== Homo sapiens GABRB1 (Gamma-aminobutyric acid receptor subunit beta-1) [P18505] ==

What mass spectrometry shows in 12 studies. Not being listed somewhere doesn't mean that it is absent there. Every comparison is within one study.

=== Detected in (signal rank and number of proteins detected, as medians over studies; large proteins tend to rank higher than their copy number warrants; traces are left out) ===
occipital cortex — no. 850 of 3800 (1 study)
prefrontal cortex — no. 1400 of 8500 (1 study)
parietal cortex — no. 980 of 3700 (1 study)
temporal lobe — no. 1300 of 3800 (1 study)
iPSC-derived cortical neurons — no. 1600 of 4600 (1 study)
temporal cortex — no. 2000 of 4800 (2 studies, 1700 to 2400)
cerebral cortex — no. 2100 of 4700 (2 studies, 1800 to 2400)
perirhinal cortex — no. 2200 of 4900 (1 study)
brain — no. 2200 of 4300 (2 studies, 2100 to 2300)
hippocampus — no. 2600 of 5300 (1 study)
substantia nigra — no. 2700 of 5000 (2 studies, 2300 to 3000)
dentate gyrus — no. 2700 of 4900 (1 study)
entorhinal cortex — no. 2700 of 4800 (1 study)
CA1 region of hippocampus — no. 3100 of 5300 (1 study)

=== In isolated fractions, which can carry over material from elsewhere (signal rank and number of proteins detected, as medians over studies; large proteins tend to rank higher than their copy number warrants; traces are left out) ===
angular gyrus, sarkosyl-insoluble fraction — no. 2000 of 7500 (1 study)